== Homo sapiens VAMP5 (Vesicle-associated membrane protein 5) ==

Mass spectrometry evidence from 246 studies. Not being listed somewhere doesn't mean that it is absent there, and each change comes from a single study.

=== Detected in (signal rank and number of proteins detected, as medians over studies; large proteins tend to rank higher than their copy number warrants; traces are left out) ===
• endothelial colony forming cells — rank 660 of 8300 (1 study)
• cardiac endothelial cells — rank 680 of 8400 (1 study)
• blood outgrowth endothelial cells — rank 690 of 8300 (1 study)
• liver endothelial cells — rank 700 of 8400 (1 study)
• lung endothelial cells — rank 750 of 8500 (1 study)
• kidney endothelial cells — rank 820 of 8500 (1 study)
• brain endothelial cells — rank 820 of 8500 (1 study)
• cholangiocytes — rank 960 of 7500 (1 study)
• colon organoids — rank 1100 of 7500 (1 study)
• CD8+ CAR-T cells — rank 1100 of 6400 (1 study)
• temporal artery — rank 1000 of 4200 (1 study)
• CD4+ CAR-T cells — rank 1100 of 5100 (1 study)
• monocyte-derived macrophages — rank 1000 of 4300 (3 studies, 850 to 1300)
• DAOY cells — rank 1400 of 7000 (1 study)
• SW1990 cells — rank 1500 of 7000 (1 study)
• thoracic aorta — rank 1500 of 6800 (1 study)
• myotubes — rank 1200 of 3700 (2 studies, 890 to 1500)
• aortic endothelial cells — rank 1500 of 6100 (2 studies, 930 to 2200)
• Huh7 cells — rank 1800 of 7800 (6 studies, 1100 to 6300)
• liver sinusoidal endothelial cells — rank 1700 of 6800 (1 study)
• IMR-90 cells — rank 1800 of 7500 (1 study)
• Huh7 cells (Homo sapiens with Dengue virus) — rank 920 of 1800 (1 study)
• Huh7 cells (Homo sapiens with Zika virus) — rank 950 of 1800 (1 study)
• vertebra — rank 1800 of 5700 (1 study)
• osteoblasts — rank 2000 of 7100 (1 study)
• pelvis bone marrow — rank 1700 of 5500 (1 study)
• HSMM-C3 cells — rank 1500 of 4100 (1 study)
• transplanted colon organoids — rank 1700 of 4700 (1 study)
• meninges — rank 1300 of 2800 (2 studies, 1200 to 1300)
• Huh7 cells (Homo sapiens with Poliovirus) — rank 1100 of 1800 (1 study)
• pancreas — rank 2000 of 6200 (1 study)
• skin fibroblasts — rank 1800 of 5000 (4 studies, 640 to 2200)
• dermal lymphatic endothelial cells — rank 1800 of 4600 (1 study)
• HUVEC — rank 2100 of 6500 (5 studies, 530 to 2600)
• HMEC-1 cells — rank 1500 of 3300 (1 study)
• colorectal tumor — rank 2600 of 10000 (1 study)
• T-REx-293 cells — rank 2500 of 8900 (1 study)
• skull — rank 1700 of 4200 (2 studies, 1700 to 1800)
• melanoma — rank 1900 of 4800 (1 study)
• skeletal muscle — rank 1400 of 2700 (5 studies, 720 to 2200)
• bone marrow mesenchymal stromal cells — rank 1900 of 4800 (2 studies, 1000 to 2800)
• vertebra bone marrow — rank 2000 of 5400 (1 study)
• skeletal muscle fibers — rank 1500 of 2800 (2 studies, 720 to 2200)
• gingival fibroblasts (Homo sapiens with Human alphaherpesvirus 1) — rank 2000 of 5200 (1 study)
• occipital artery — rank 1800 of 4200 (1 study)
• iPSC-derived cardiac cells — rank 2300 of 6800 (1 study)
• CD4+ T cells — rank 2500 of 7700 (2 studies, 2100 to 2900)
• umbilical vein endothelial cells — rank 2200 of 5600 (4 studies, 460 to 3500)
• glomerulus — rank 1300 of 1900 (1 study)
• LS1034 cells — rank 2600 of 7900 (1 study)
• glomeruli — rank 1300 of 1900 (3 studies, 230 to 2200)
• glioblastoma stem cells — rank 1500 of 2500 (1 study)
• macrophages — rank 1800 of 3600 (2 studies, 1300 to 2300)
• KGN cells — rank 2100 of 4600 (2 studies, 2000 to 2200)
• SET-2 cells — rank 2400 of 5900 (1 study)
• synovial fibroblasts — rank 2000 of 4100 (2 studies, 1300 to 2700)
• colon submucosa/wall — rank 1700 of 3000 (1 study)
• myoblasts — rank 1600 of 2700 (2 studies, 1200 to 2100)
• hepatic stellate cells — rank 2500 of 6400 (1 study)
• dermal fibroblasts — rank 2400 of 5700 (7 studies, 1600 to 3300)
• brown adipocytes — rank 1700 of 3100 (1 study)
• Jurkat cells — rank 2600 of 6800 (7 studies, 1700 to 4200)
• glioblastoma — rank 2500 of 6400 (3 studies, 1500 to 2700)
• mesenchymal stem cells — rank 2700 of 7200 (2 studies, 2400 to 3100)
• foreskin fibroblasts — rank 2800 of 7200 (1 study)
• T cells — rank 2000 of 3700 (3 studies, 1800 to 3500)
• HFFF2 cells — rank 2700 of 6700 (1 study)
• pelvis — rank 2500 of 5400 (1 study)
• skeletal muscle myotubes — rank 1900 of 3300 (1 study)
• brainstem — rank 2200 of 4000 (1 study)
• olfactory bulb — rank 2000 of 3300 (1 study)
• EA.hy926 cells — rank 3000 of 7900 (2 studies, 2900 to 3200)
• fibroblasts — rank 2700 of 6000 (4 studies, 1400 to 4900)
• skull bone marrow — rank 2300 of 4300 (1 study)
• coronary artery smooth muscle cells — rank 2000 of 3400 (1 study)
• myoblasts (Homo sapiens with Zika virus) — rank 2000 of 3300 (1 study)
• brain microvascular endothelial cells — rank 2500 of 5100 (4 studies, 2300 to 3300)
• colon goblet cells — rank 3000 of 6800 (1 study)
• hTERT RPE-1 cells — rank 3200 of 7800 (2 studies, 2700 to 3800)
• MCF-7 cells — rank 3300 of 7900 (4 studies, 1400 to 5700)
• MV4-11 cells — rank 3400 of 8400 (2 studies, 950 to 5900)
• aortic valve — rank 2300 of 3800 (1 study)
• platelets — rank 2100 of 3100 (1 study)
• TT cells — rank 3400 of 8100 (1 study)
• SaOS-2 cells — rank 3100 of 7000 (1 study)
• SK-N-BE(2) cells — rank 3300 of 7600 (1 study)
• PSN1 cells — rank 3600 of 8900 (1 study)
• LX-2 cells — rank 3200 of 7300 (2 studies, 2100 to 4400)
• right atrial appendage — rank 2400 of 3900 (1 study)
• mobilized peripheral blood CD34+ cells — rank 3500 of 8300 (1 study)
• valve interstitial cells — rank 3300 of 7600 (1 study)
• monocytes — rank 2500 of 3900 (1 study)
• ovarian tumor — rank 3400 of 7300 (3 studies, 3100 to 6200)
• left ventricle — rank 3000 of 5800 (2 studies, 2500 to 3600)
• gastric cancer cell lines — rank 3500 of 7500 (1 study)
• peripheral blood AML blasts — rank 3000 of 5500 (1 study)
• high-grade glioma — rank 2800 of 4600 (1 study)
• temporal cortex — rank 3000 of 5300 (1 study)
• peripheral blood leukemia cells — rank 3100 of 5500 (1 study)
• MD55A3 cells — rank 3600 of 7700 (1 study)
• kidney — rank 3400 of 6400 (1 study)
• astrocytes — rank 3200 of 5600 (1 study)
• right atrium — rank 3100 of 5200 (1 study)
• astrocytes (Homo sapiens with Human immunodeficiency virus 1 with Severe acute respiratory syndrome coronavirus 2) — rank 3200 of 5600 (1 study)
• liver — rank 3400 of 6000 (6 studies, 2200 to 4600)
• giant cell tumor of bone cells — rank 3700 of 7000 (1 study)
• DKFZ-BT66 cells — rank 3300 of 5700 (1 study)
• HepG2 cells — rank 3900 of 8000 (4 studies, 2800 to 5000)
• astrocytes (Homo sapiens with Severe acute respiratory syndrome coronavirus 2) — rank 3300 of 5600 (1 study)
• jejunal mucosa — rank 3600 of 6400 (1 study)
• head and neck squamous cell carcinoma tumor — rank 4400 of 9200 (1 study)
• HFFF-TERT fibroblasts (Homo sapiens with human cytomegalovirus) — rank 3500 of 5800 (1 study)
• bone marrow mesenchymal stem cells — rank 3800 of 7100 (1 study)
• SW480 cells — rank 4200 of 8500 (3 studies, 1400 to 4600)
• placenta barrier model — rank 3900 of 7000 (1 study)
• breast — rank 4000 of 7300 (1 study)
• lung — rank 4400 of 8800 (3 studies, 1300 to 6100)
• RD cells — rank 4100 of 7700 (2 studies, 2700 to 5600)
• A375 cells — rank 4200 of 8000 (4 studies, 2700 to 5100)
• KG-1a cells — rank 3700 of 6000 (1 study)
• iPSC-derived endothelial cells — rank 3900 of 6700 (1 study)
• tumor — rank 3800 of 6200 (1 study)
• RCC4 cells — rank 3900 of 6300 (1 study)
• iPSC-derived astrocytes — rank 3800 of 6100 (2 studies, 3300 to 4400)
• GAMG cells — rank 4200 of 7400 (1 study)
• dermal microvascular endothelial cells — rank 4000 of 6500 (1 study)
• MOLT-4 cells — rank 3900 of 6100 (1 study)
• U-87 MG cells — rank 4500 of 7900 (2 studies, 4100 to 4900)
• liver metastasis — rank 4300 of 7000 (1 study)
• MRC-5 cells — rank 3900 of 5900 (1 study)
• PC-3 cells — rank 4400 of 7500 (1 study)
• Hep3B2.1-7 cells — rank 4200 of 6600 (1 study)
• ARPE-19 cells — rank 4700 of 8300 (1 study)
• proximal tubular epithelial cells — rank 4100 of 6400 (1 study)
• interventricular septum — rank 3800 of 5400 (1 study)
• pleura — rank 3800 of 5500 (1 study)
• SNU-423 cells — rank 4200 of 6600 (1 study)
• MIA PaCa-2 cells — rank 4300 of 7000 (3 studies, 4100 to 5300)
• HT-29 cells — rank 5100 of 9400 (2 studies, 4900 to 5200)
• PANC-1 cells — rank 4600 of 7800 (3 studies, 3600 to 5000)
• BJ-5ta cells — rank 4200 of 6400 (1 study)
• kidney cortex — rank 4100 of 6200 (1 study)
• articular chondrocytes — rank 4500 of 7200 (1 study)
• embryoid bodies — rank 4500 of 7200 (1 study)
• NALM-6 cells — rank 4900 of 8100 (1 study)
• synovial membrane — rank 4500 of 7000 (1 study)
• MEG-01 cells — rank 4700 of 7400 (1 study)
• RKO cells — rank 4700 of 7400 (1 study)
• 1BR3-hTERT cells — rank 4800 of 7400 (1 study)
• embryonic stem cells — rank 5300 of 8900 (1 study)
• fibroblasts (Homo sapiens with Murine respirovirus) — rank 4900 of 7300 (1 study)
• glioma stem cells — rank 4800 of 7000 (1 study)
• iPSC-derived astrocytes (Homo sapiens with JC polyomavirus) — rank 5000 of 7600 (1 study)
• prefrontal cortex — rank 5500 of 8500 (1 study)
• JJN-3 cells — rank 5600 of 8400 (1 study)
• kidney tubular epithelial cells — rank 5900 of 9200 (1 study)
• iPSC-derived cardiomyocytes — rank 6700 of 11000 (1 study)
• HCT116 cells — rank 6200 of 9000 (1 study)

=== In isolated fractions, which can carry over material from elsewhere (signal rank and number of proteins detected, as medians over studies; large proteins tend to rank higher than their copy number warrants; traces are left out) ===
• U-87 MG cells, extracellular vesicles — rank 35 of 210 (1 study)
• MRC-5 cells, membranes — rank 200 of 2800 (1 study)
• myoblasts, membranes — rank 240 of 3000 (1 study)
• SK-N-AS cells, plasma membrane — rank 320 of 4400 (1 study)
• ARPE-19 cells, late endosomes — rank 250 of 2400 (1 study)
• ARPE-19 cells, early endosomes — rank 260 of 2600 (1 study)
• ARPE-19 cells, extracellular vesicles — rank 220 of 1700 (1 study)
• Jurkat cells, extracellular vesicles — rank 440 of 4600 (1 study)
• NLF cells, plasma membrane — rank 460 of 4300 (1 study)
• foreskin fibroblasts, nucleus — rank 640 of 4500 (1 study)
• C91/PL cells, virions (Homo sapiens with Human T-lymphotropic virus 1) — rank 530 of 2100 (1 study)
• umbilical vein endothelial cells, mitochondria — rank 810 of 2900 (1 study)
• iPSC-derived astrocytes, extracellular vesicles — rank 910 of 3600 (1 study)
• amniotic fluid, extracellular vesicles — rank 1200 of 4100 (2 studies, 950 to 1400)
• foreskin fibroblasts, cytoplasm — rank 1800 of 5900 (1 study)
• IMR-90 cells, soluble fraction — rank 2000 of 7100 (1 study)
• glioblastoma cells, mitochondria-associated membranes — rank 2100 of 7500 (1 study)

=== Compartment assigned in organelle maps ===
• plasma membrane — MRC-5 cells, fibroblasts, HFFF2 cells, U2OS cells, SGBS preadipocytes

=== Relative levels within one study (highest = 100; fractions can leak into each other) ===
• pleura cancer cell lines 100, central nervous system cancer cell lines 91, pancreas cancer cell lines 38, upper aerodigestive tract cancer cell lines 37, down to thyroid cancer cells 3
• HBMEC/ciB cells plasma membrane 100, HBMEC/ciB cells crude membranes 76, hCMEC/D3 cells plasma membrane 62, hCMEC/D3 cells crude membranes 36
• HCC1937 cells 100, MDA-MB-468 cells 91, HCC2157 cells 64, SUM185PE cells 53, down to BT-549 cells 29
• Kupffer cells 100, liver sinusoidal endothelial cells 91, hepatic stellate cells 45, hepatocytes 7
• foreskin fibroblasts 100, embryoid bodies 39, induced pluripotent stem cells 25
• foreskin fibroblasts 100, embryoid bodies 50, embryonic stem cells 32
• BV-173 cells cell surface 100, TOM-1 cells cell surface 74, SUP-B15 cells cell surface 60
• SET-2 cells 100, KG-1a cells 38, SKM-1 cells 28
• COG-LL-355h cells 100, TMD5 cells 94, NALM-16 cells 82, RCH-ACV cells 75, down to HPB-ALL cells 7
• HUVEC 100, iPSC-derived endothelial cells 30
• white adipose tissue 100, stromal vascular fraction 93, adipocytes 50
• RPE1 cells 100, U2OS cells 18, HEK293T cells 2, HCT116 cells 2
• SNU-387 cells 100, PH5CH hepatocytes 65, Hep3B cells 48, Huh7 cells 48, down to HuH-6 cells 12
• SW1990 cells 100, MIA PaCa-2 cells 8, AsPC-1 cells 8, PANC-1 cells 6
• SNU-387 cells 100, PH5CH cells 64, PH5CH-LTm cells 51, Hep3B cells 48, down to Huh-6 cells 12

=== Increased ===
• 6 Gy irradiation (48 h) vs untreated, in PBRM1 knockout cells — human 1BR3-hTERT immortalized fibroblasts — 1.7x (n=2)
• EBV infection (14 days) vs uninfected — primary B cells isolated from human peripheral blood and cultured — 2x (n=3)
• EBV infection (28 days) vs uninfected — primary B cells isolated from human peripheral blood and cultured — 2.2x (n=3)
• 24 h after induction vs uninduced, both DMSO vehicle — chromatin fraction of human BLaER1 cells — 2.2x (n=3)
• TNFa-mix vs untreated — human Caco-2 cells — quantified only in TNFa-mix (n=6)
• ancestral SARS-CoV-2 (7 days) vs UV-inactivated ancestral virus — human Calu-3 lung adenocarcinoma cells — 1.4x (n=3)
• ancestral SARS-CoV-2 (7 days) vs not infected — human Calu-3 lung adenocarcinoma cells — 1.4x (n=3)
• alpha variant SARS-CoV-2 (7 days) vs not infected — human Calu-3 lung adenocarcinoma cells — 1.8x (n=3)
• embryoid bodies vs iPSCs — embryoid bodies differentiated from human hi12 iPSCs vs human hi12 induced pluripotent stem cells — 1.5x (n=3)
• embryoid body differentiation vs undifferentiated stem cells — embryoid bodies differentiated from human H9 embryonic stem cells vs human H9 embryonic stem cells — 1.7x (n=3)
• embryoid body differentiation vs undifferentiated stem cells — embryoid bodies differentiated from human HS980 embryonic stem cells vs human HS980 embryonic stem cells — 1.6x (n=3)
• gefitinib-resistant HCC827/GR vs parental HCC827 — human HCC827 lung adenocarcinoma cells — 1.8x (n=3)
• DFX (iron chelator) treatment vs untreated — human HepG2 cells — 1.9x (n=3)
• HCMV infection (48 h) vs mock, in wild-type cells — human HFF-1 foreskin fibroblasts — 2.2x (n=4)
• interferon gamma vs untreated — cultured human umbilical vein endothelial cells — 1.9x (n=3)
• replicative senescence vs proliferative cells — human IMR90 lung fibroblasts — 1.6x (n=4)
• iPSC-derived endothelial cells (day 21) vs undifferentiated iPSCs — human iPSC-derived endothelial cells vs human induced pluripotent stem cells — quantified only in iEC (n=3)
• day 17 of differentiation vs day 0 — human induced pluripotent stem cells differentiated into keratinocytes in culture — quantified only in Day 17 (n=5)
• chronic BRAF-inhibitor resistant vs parental, both DMSO-treated — human K029A melanoma cells — 34x (n=3)
• wild-type FLI1 overexpression vs empty vector — human MEG-01 megakaryoblastic cells — 1.6x (n=4)
• formalin-fixed paraffin-embedded vs fresh frozen preservation — WHO grade I meningioma tumour tissue from patients — 1.8x (n=8)
• JPH203 plus MK-2206 vs JPH203 alone — human MIA PaCa-2 pancreatic cancer cells — 1.3x (n=3)
• interferon gamma (M1 polarisation) vs M-CSF-only control — surface proteins of human monocyte-derived macrophages differentiated in culture from CD14+ blood monocytes — quantified only in M1 IFNγ (n=2)
• M1 polarization (LPS + IFN-gamma) vs M2 polarization (IL-4 + IL-13) — in vitro polarized macrophages derived from blood monocytes of healthy donors — 5.7x (n=3)
• Zika virus Pf13 (48 h) vs mock-infected — human primary myoblasts from quadriceps muscle — quantified only in Pf13 48 h (n=3)
• 5 uM brequinar (24 h) vs DMSO — human PaTu-8988T pancreatic cancer cells — 1.4x (n=3)
• day 18 vs day 0 of neuronal induction, 2D culture — human ReNcell neural stem cells differentiated into neurons — 1.4x (n=2)
• CTCF degradation by IAA (48 h) vs untreated — human SEM B-cell acute lymphoblastic leukemia cells carrying an auxin-inducible degron on CTCF — 1.3x (n=3)
• IFNγ priming vs no priming, both infected with EPEC-0 for 2 h — human SNU-C5 colorectal cancer cells — 4.3x (n=2)

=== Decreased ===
• term vs second trimester gestation — extracellular vesicles isolated from human amniotic fluid — 8.6x (n=6)
• EBV infection (2 days) vs uninfected — primary B cells isolated from human peripheral blood and cultured — 2.2x (n=3)
• triple-negative breast tumor vs matched adjacent non-tumor tissue — surgically resected breast tissue from patients with triple-negative breast cancer — 2x (n=9)
• differentiated cells vs stem cells — differentiated epithelial cells of human colon organoids grown in vitro vs stem cells of human colon organoids grown in vitro — 1.5x (n=3)
• TGFB1 (10 ng/mL, 48 h) vs untreated — human HCCLM3 hepatocellular carcinoma cells — 2.3x (n=3)
• vaccinia virus 12 h vs 18 h mock — human HFFF-TERT fibroblasts — 1.4x (n=3)
• vaccinia virus 18 h vs 18 h mock — human HFFF-TERT fibroblasts — 1.4x (n=3)
• iPSC 201B7 vs parental dermal fibroblasts — human induced pluripotent stem cells 201B7 vs human dermal fibroblasts HDF1388 in culture — quantified only in Fibroblasts (n=3)
• lesional vs non-lesional skin of psoriasis patients — laser-microdissected inner epidermis (excluding stratum corneum) of human skin biopsies — 1.8x (n=8)
• RNF19B activation vs non-targeting control, both after CTL019 CAR-T cells — human JeKo-1 mantle cell lymphoma cells with CRISPR activation — 2.1x (n=3)
• lung tumor vs normal tumor-adjacent tissue — lung tissue of non-small cell lung cancer patients — 3x (n=25)
• M2a (M-CSF, then IL-4 and IL-13) vs M1 (GM-CSF, then LPS and IFN-γ) — primary human monocyte-derived macrophages differentiated in vitro from blood CD14+ monocytes — quantified only in M1 (n=4)
• M2c (M-CSF, then IL-10) vs M1 (GM-CSF, then LPS and IFN-γ) — primary human monocyte-derived macrophages differentiated in vitro from blood CD14+ monocytes — quantified only in M1 (n=4)
• day 8 vs day 0 of neuronal induction, 3D culture — human ReNcell neural stem cells differentiated into neurons — 1.4x (n=2)
• day 18 vs day 0 of neuronal induction, 3D culture — human ReNcell neural stem cells differentiated into neurons — 1.5x (n=2)
• 12 h after enzymatic dissociation vs undissociated monolayer — human induced pluripotent stem cell-derived retinal pigment epithelium monolayers — 1.6x (n=3)
• palbociclib alone (enlarged) vs palbociclib plus Torin1 for 6 days — human RPE1 cells arrested in G1 with palbociclib — 1.6x (n=3)
• 10 µM TBBPS vs DMSO (4 days) — in vitro differentiated human SGBS adipocytes — 1.6x (n=4)
• rosiglitazone vs DMSO (8 days) — in vitro differentiated human SGBS adipocytes — 1.8x (n=3)
• 10 µM TBBPS vs DMSO (8 days) — in vitro differentiated human SGBS adipocytes — 1.9x (n=4)
• 10 µM TCBPS vs DMSO (8 days) — in vitro differentiated human SGBS adipocytes — 1.5x (n=4)

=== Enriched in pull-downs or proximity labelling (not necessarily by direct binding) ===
• ATG7(2) pull-down vs empty vector pull-down — anti-FLAG pull-downs from human Huh7 cells — quantified only in ATG7(2) bait (n=3)
• TYK2-TurboID vs TurboID-GFP-NES, no IFN-α2 — streptavidin pull-downs of biotinylated proteins from human MRC-5/hTERT lung fibroblasts expressing TurboID fusions — 23x (n=3)
• ZDHHC20(Y181G) vs wild-type ZDHHC20, both labelled with 18-Bz probe — probe-labelled, click-enriched proteins from human PANC-1 cells overexpressing ZDHHC20 — 3.7x (n=4)

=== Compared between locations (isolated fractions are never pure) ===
• primary adipocytes vs stromal vascular fraction — Homo sapiens — 1.9x lower (n=7)
• density fraction 8 vs fraction 1 — extracellular vesicles isolated by density gradient from postmortem brain tissue of individuals with Alzheimer's disease — 2.7x higher (n=5)
• immune-enriched vs tumor-enriched cellular neighborhood — archival FFPE triple-negative breast cancer tissue, laser-microdissected cellular neighborhoods — 7.6x higher (n=4)
• isolated cerebral vessels vs bulk cortical tissue — cortical brain tissue of healthy adult humans — 6.3x higher (n=4)
• fibroblasts vs iPSCs — Homo sapiens — 3.9x higher (n=3)
• foreskin fibroblasts vs HS980 embryonic stem cells — Homo sapiens — 3.1x higher (n=3)
• nuclear vs cytoplasmic fraction, mock-infected — Homo sapiens foreskin fibroblasts — 4.1x higher (n=3)
• HBMEC/ciB vs hCMEC/D3 plasma membrane — Homo sapiens plasma membrane — 1.6x higher (n=3)
• plasma membrane vs crude membrane in hCMEC/D3 cells — Homo sapiens hCMEC/D3 cells — 1.6x higher (n=3)
• immortalized HCMEC/D3 cells vs primary HBMVEC — Homo sapiens — 2.1x lower (n=3)
• hepatic stellate cells vs hepatocytes — Homo sapiens — 6.8x higher (n=3)
• HepG2 cells vs PH5CH hepatocytes — Homo sapiens — 4.5x lower (n=3)
• HUVECs vs iPSCs — Homo sapiens — quantified only in HUVEC (n=3)
• 100,000 g pellet vs 10,000 g pellet — extracellular vesicles from conditioned medium of human Jurkat cells — 2x higher (n=3)
• liver sinusoidal endothelial cells vs hepatocytes — Homo sapiens — 13x higher (n=3)

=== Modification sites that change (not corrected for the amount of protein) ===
• S41 phosphorylation (O95183): 10% serum (10 min) vs untreated — human cardiac myocytes (HCM) in culture — 1.6x lower (n=4)
• S41 phosphorylation (O95183): 10% serum (10 min) vs untreated — human HepG2 cells — 1.5x lower (n=4)
• S41 phosphorylation (O95183): vvDD-IL2 vaccinia virus infection vs mock — human PANC-1 pancreatic carcinoma cells — 1.5x lower (n=4)
• S48 phosphorylation (O95183): CRP-XL (10 µg/ml, 5 min) vs resting — washed blood platelets from healthy adult volunteers — 8x higher (n=5)
• S48 phosphorylation (O95183): cisplatin for 24 h vs untreated, V5 control cells — human OVCAR5 ovarian cancer cells — quantified only in V5 untreated (n=4)
• S49 phosphorylation (O95183): 10% serum (10 min) vs untreated — human MIA PaCa-2 cells — 34x lower (n=4)
• T17 phosphorylation (O95183): 10% serum (10 min) vs untreated — human cardiac myocytes (HCM) in culture — 2.1x lower (n=4)